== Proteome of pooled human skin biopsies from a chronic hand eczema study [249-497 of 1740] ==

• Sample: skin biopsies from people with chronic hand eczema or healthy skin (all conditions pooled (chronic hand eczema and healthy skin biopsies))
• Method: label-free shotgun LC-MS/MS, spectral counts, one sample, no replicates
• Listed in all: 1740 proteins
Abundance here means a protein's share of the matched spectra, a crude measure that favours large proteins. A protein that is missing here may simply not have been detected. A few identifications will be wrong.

EHD2: 0.081%; USP5: 0.081%; HSD17B10: 0.081%; SYNCRIP: 0.081%; CSE1L: 0.081%; PRELP: 0.081%; PABPC1: 0.081%; WDR1: 0.081%; EIF5A: 0.081%; H4C1: 0.081%.
RARS1: 0.081%; ANXA6: 0.081%; CBR1: 0.081%; Immunoglobulin kappa light chain (P0DOX7): 0.077%; RPS27A: 0.077%; GLUD1: 0.077%; PHB2: 0.077%; SERPINC1: 0.077%; AZGP1: 0.077%; CALR: 0.077%.
TAGLN2: 0.077%; Immunoglobulin gamma-1 heavy chain (P0DOX5): 0.077%; PGD: 0.077%; PREP: 0.077%; PSMC2: 0.077%; RTCB: 0.077%; CTSD: 0.074%; HNRNPA1: 0.074%; EIF2S3: 0.074%; BLVRB: 0.074%.
PLG: 0.074%; AP2A1: 0.074%; CKMT1A: 0.074%; ARPC2: 0.074%; SLC25A5: 0.074%; PSMC4: 0.074%; ACTR3: 0.074%; DARS1: 0.074%; NUMA1: 0.074%; HUWE1: 0.074%.
GC: 0.074%; EIF3B: 0.074%; LAP3: 0.074%; CANX: 0.074%; CAPZB: 0.074%; DSTN: 0.074%; COL12A1: 0.07%; PCBP1: 0.07%; SF3B3: 0.07%; PSMC6: 0.07%.
DDX39B: 0.07%; PSMD6: 0.07%; HPX: 0.07%; RPLP0: 0.07%; RPS4X: 0.07%; RACK1: 0.07%; PSMC5: 0.07%; PRDX6: 0.07%; F13A1: 0.07%; HARS1: 0.07%.
MX1: 0.07%; STIP1: 0.07%; PPP1CC: 0.07%; PTBP1: 0.07%; ITIH2: 0.07%; EIF3E: 0.07%; DNM2: 0.07%; PSMC3: 0.07%; RPL3: 0.07%; TPSB2: 0.07%.
ATIC: 0.07%; DDB1: 0.07%; DHX15: 0.07%; PSMD11: 0.07%; ITGA6: 0.07%; ATL3: 0.07%; COPG1: 0.07%; G6PD: 0.067%; DCN: 0.067%; HNRNPH1: 0.067%.
LTA4H: 0.067%; GANAB: 0.067%; XPO1: 0.067%; EIF3CL: 0.067%; ACTR2: 0.067%; YOD1: 0.067%; DSC2: 0.067%; TARS1: 0.067%; HSD17B4: 0.067%; NME2: 0.067%.
APOA4: 0.067%; IFI16: 0.067%; DCTN1: 0.067%; IDH2: 0.067%; ILF2: 0.067%; CCT4: 0.067%; KTN1: 0.067%; ATP2B4: 0.063%; DDX5: 0.063%; CA2: 0.063%.
PLIN3: 0.063%; PGM1: 0.063%; COL14A1: 0.063%; PSAT1: 0.063%; CD207: 0.063%; ASS1: 0.063%; AHCY: 0.063%; MDH2: 0.063%; GJA1: 0.063%; GGH: 0.063%.
AKR1B10: 0.063%; ALDH7A1: 0.063%; NPM1: 0.063%; PSME1: 0.063%; CAPZA1: 0.063%; PSMD3: 0.063%; SULT2B1: 0.063%; NOP58: 0.063%; RPL7: 0.063%; ALOX12B: 0.063%.
RPL4: 0.063%; CSDE1: 0.06%; COPB2: 0.06%; COPB1: 0.06%; UNC45A: 0.06%; EIF3L: 0.06%; CKB: 0.06%; EIF3D: 0.06%; ETF1: 0.06%; CRYBG1: 0.06%.
SARS1: 0.06%; ACLY: 0.06%; HNRNPUL2: 0.06%; RPL17: 0.06%; ARHGAP1: 0.06%; GNB2: 0.06%; TUBB6: 0.06%; EIF2S1: 0.06%; HADHB: 0.06%; GOT1: 0.06%.
ALDH9A1: 0.06%; TUFM: 0.06%; HNRNPL: 0.06%; ARF1: 0.06%; RAB7A: 0.06%; ANXA7: 0.06%; RPS2: 0.06%; RHOA: 0.06%; HNRNPC: 0.06%; RPL7A: 0.056%.
BCAP31: 0.056%; PPA1: 0.056%; HNRNPF: 0.056%; CFL1: 0.056%; TPT1: 0.056%; RPL6: 0.056%; CAPG: 0.056%; TALDO1: 0.056%; CYB5R3: 0.056%; SERPINB7: 0.056%.
RAB11B: 0.056%; RPS17: 0.056%; LUM: 0.056%; PRDX2: 0.056%; CLIP1: 0.056%; USP15: 0.056%; GART: 0.056%; SEPTIN9: 0.056%; CTTN: 0.056%; SLC3A2: 0.056%.
COL17A1: 0.056%; OGDH: 0.056%; MATR3: 0.056%; ARPC1A: 0.056%; EIF4A3: 0.056%; ESYT1: 0.056%; TPM4: 0.056%; FH: 0.056%; MACROH2A1: 0.056%; PAICS: 0.056%.
ITIH1: 0.056%; EPB42: 0.056%; HSPA4L: 0.056%; PYGL: 0.056%; DST: 0.056%; KARS1: 0.056%; CSNK1A1: 0.053%; GSTM3: 0.053%; MTHFD1: 0.053%; SF3B1: 0.053%.
ASPRV1: 0.053%; COMP: 0.053%; MYL12A: 0.053%; NCKAP1: 0.053%; ACADVL: 0.053%; IDH1: 0.053%; LDHB: 0.053%; UQCRC2: 0.053%; CPA4: 0.053%; UQCRC1: 0.053%.
CAPNS1: 0.053%; TXN: 0.053%; NONO: 0.053%; PFKL: 0.053%; SERPINB1: 0.053%; PDIA4: 0.053%; PLA2G4B: 0.053%; MYO6: 0.053%; PSMD13: 0.053%; FARSB: 0.053%.
APOE: 0.053%; CPNE3: 0.053%; NARS1: 0.053%; BZW1: 0.053%; RAB10: 0.053%; VTN: 0.049%; GNAI2: 0.049%; ALAD: 0.049%; MDH1: 0.049%; PSMA6: 0.049%.
TNKS1BP1: 0.049%; SERPINA12: 0.049%; ACSL1: 0.049%; PSMD12: 0.049%; TWF1: 0.049%; EIF3I: 0.049%; SDR16C5: 0.049%; PARK7: 0.049%; PDLIM1: 0.049%; RUVBL2: 0.049%.
VDAC1: 0.049%; ESD: 0.049%; CLIC1: 0.049%; PSMC1: 0.049%; UGP2: 0.049%; EEF1D: 0.049%; APEH: 0.049%; AARS1: 0.049%; DPYSL3: 0.049%; MYO1D: 0.049%.
TPR: 0.049%; GSS: 0.049%; PCYOX1: 0.049%; NAA15: 0.049%; AKR1A1: 0.049%; RPN2: 0.049%; CFB: 0.049%; NOP56: 0.049%; CNDP2: 0.049%.